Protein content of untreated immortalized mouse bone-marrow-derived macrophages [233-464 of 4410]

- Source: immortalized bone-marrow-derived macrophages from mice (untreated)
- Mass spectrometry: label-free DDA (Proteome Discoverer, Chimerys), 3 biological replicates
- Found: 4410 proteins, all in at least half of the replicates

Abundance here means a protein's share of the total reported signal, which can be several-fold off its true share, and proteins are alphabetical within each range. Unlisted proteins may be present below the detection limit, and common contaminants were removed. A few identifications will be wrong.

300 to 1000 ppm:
- Aars1
- Acaa1a
- Acly
- Aco2
- Adss2
- Ahcy
- Ahsa1
- Akr1a1
- Aldh9a1
- Anp32a
- Anp32b
- Anxa3
- Anxa4
- Anxa7
- Ap2b1
- Apobr
- Appl2
- Aprt
- Arpc4
- Asns
- Atp1a1
- Atp5f1c
- Atp6v1b2
- Basp1
- Blvrb
- Btf3
- Bzw1
- Capza1
- Capza2
- Cbx3
- Cdv3
- Cltb
- Cmpk1
- Copa
- Copb1
- Copb2
- Coro1c
- Cs
- Csde1
- Cse1l
- Ctsa
- Dctn1
- Ddb1
- Ddx1
- Dhx15
- Dhx9
- Eea1
- Eef1b
- Efhd2
- Ehd4
- Eif3d
- Eif3i
- Eif3l
- Elob
- Ero1a
- Etfb
- Farsb
- Fbl
- Fdps
- Fh
- Fkbp1a
- Fkbp4
- Fnbp1
- Fth1
- Fus
- G3bp1
- Galk1
- Ganab
- Gars1
- Gart
- Gfpt1
- Glud1
- Gnai2
- Gps1
- Gspt1
- Gvin1
- H1-4
- H3-5
- Hars1
- Hdgf
- Hdlbp
- Hk2
- Hk3
- Hmgb2
- Hnrnpc
- Hnrnph2
- Hnrnpl
- Hprt1
- Hsph1
- Iars1
- Idh1
- Idh2
- Ifi204
- Ints15
- Ipo5
- Kars1
- Khsrp
- Kifc1
- Lars1
- Lrpprc
- Lsp1
- Lyz2
- Macf1
- Map2k1
- Mapre1
- Mat2a
- Matr3
- Mcm6
- Mtap
- Mthfd1
- Mthfd1l
- Mvp
- Myl12b
- Naca
- Nampt
- Nap1l1
- Napa
- Nars1
- Nasp
- Ncf2
- Nsfl1c
- Nsun2
- Nudc
- Nup93
- Paics
- Pak2
- Pfas
- Pfkl
- Phb2
- Pla2g4a
- Plcg2
- Pnp
- Ppib
- Ppp1ca
- Prdx2
- Prep
- Prkcsh
- Prmt1
- Prpf19
- Psma1
- Psma3
- Psma4
- Psma6
- Psmb1
- Psmb4
- Psmc1
- Psmc2
- Psmc3
- Psmc5
- Psmc6
- Psmd1
- Psmd13
- Psmd3
- Psmd6
- Ptbp1
- Ptpn6
- Rab14
- Rad23b
- Ranbp1
- Rbbp7
- Rbmxl1
- Rhog
- Rnpep
- Rpl10
- Rpl11
- Rpl13a
- Rpl15
- Rpl21
- Rpl22
- Rpl31
- Rpl32
- Rpl35
- Rpl36
- Rpl38
- Rpl8
- Rpl9
- Rps10
- Rps17
- Rps21
- Rps25
- Rps27
- Ruvbl1
- Ruvbl2
- Samhd1
- Sdha
- Sec31a
- Serbp1
- Serpinb6
- Sf3b1
- Sf3b2
- Sf3b3
- Sfpq
- Sh3bgrl
- Sh3bgrl3
- Smc2
- Snrnp200
- Snx1
- Sod1
- Srrm2
- Srsf1
- Ssb
- St13
- Stat3
- Stmn1
- Strap
- Supt16h
- Syncrip
- Tardbp
- Tars1
- Tcof1
- Thop1
- Tmsb10
- Tnpo1
- Tomm70
- Tpm4
- Tpp2
- Tpr
- Trap1
- Trim28
- Tubb5
- Tufm
- Txnl1
- Uap1l1
- Upf1
- Uso1
- Usp14
- Usp5
- Vat1
- Vps35
- Xpo1
- Yars1
- Ywhaq